**Usp5 – Ubiquitin carboxyl-terminal hydrolase in Drosophila melanogaster**

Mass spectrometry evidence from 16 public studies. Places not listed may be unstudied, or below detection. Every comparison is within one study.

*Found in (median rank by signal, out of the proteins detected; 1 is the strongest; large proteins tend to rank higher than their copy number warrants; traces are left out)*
testis — no. 310 of 5700 (1 study)
embryo — no. 230 of 1600 (1 study)
S2R+ cells — no. 420 of 4200 (1 study)
head — no. 910 of 5300 (3 studies, 580 to 1100)
prepupa — no. 1200 of 6900 (1 study)
larva — no. 1300 of 5100 (2 studies, 1000 to 1600)
midgut — no. 870 of 1900 (2 studies, 810 to 930)
flight muscle — no. 970 of 2200 (1 study)

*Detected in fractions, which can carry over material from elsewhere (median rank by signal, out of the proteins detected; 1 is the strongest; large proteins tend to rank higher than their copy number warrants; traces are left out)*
L2-4 cells, cytoplasm — no. 640 of 3300 (1 study)
brain, mitochondria — no. 510 of 2000 (1 study)

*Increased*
dissected guts of adult male Drosophila melanogaster | P. entomophila infection (16 h) vs uninfected | 1.5x (n=5)
dissected guts of adult female Drosophila melanogaster | P. entomophila infection (16 h) vs uninfected | 1.9x (n=5)
indirect flight muscles of adult Drosophila melanogaster | salm knockdown vs wild type | 1.5x (n=2)

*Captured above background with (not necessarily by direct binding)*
immunoprecipitates from synaptosome preparations of adult Drosophila melanogaster heads | anti-BRP immunoprecipitation vs IgG control | 6.9x (n=4)

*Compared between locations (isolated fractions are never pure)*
Drosophila melanogaster | jump muscle vs flight muscle | 1.5x higher (n=2)